# NP_001230581.1, proteasome subunit alpha type-7, Sus scrofa

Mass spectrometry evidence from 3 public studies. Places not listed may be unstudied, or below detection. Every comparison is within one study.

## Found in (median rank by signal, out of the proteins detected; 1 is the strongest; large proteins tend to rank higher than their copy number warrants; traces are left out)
- muscle satellite cells; #500 of 2700 (1 study)
- heart; #530 of 1300 (2 studies, 500 to 550)
- skeletal muscle; #620 of 1800 (2 studies, 590 to 650)
- skeletal muscle (upper arm); #640 of 1600 (1 study)
- skeletal muscle (thigh); #690 of 1700 (1 study)
- triceps brachii muscle; #520 of 950 (1 study)
- biceps femoris muscle; #560 of 910 (1 study)